## Pseudomonas putida nusG, Transcription termination/antitermination protein NusG [Q88QP6]

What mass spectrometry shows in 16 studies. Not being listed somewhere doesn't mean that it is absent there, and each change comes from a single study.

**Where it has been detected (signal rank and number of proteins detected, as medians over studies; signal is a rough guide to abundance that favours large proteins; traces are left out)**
* cultured cells  #300 of 2000 (15 studies, middle half 240 to 330)

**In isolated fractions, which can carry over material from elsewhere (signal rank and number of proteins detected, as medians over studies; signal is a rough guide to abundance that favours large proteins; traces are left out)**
* cultured cells, membranes  #250 of 2400 (1 study)

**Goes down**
* Pseudomonas putida KT2440 wild-type strain cultures; acetate vs glucose as carbon source: 1.9× (n=3)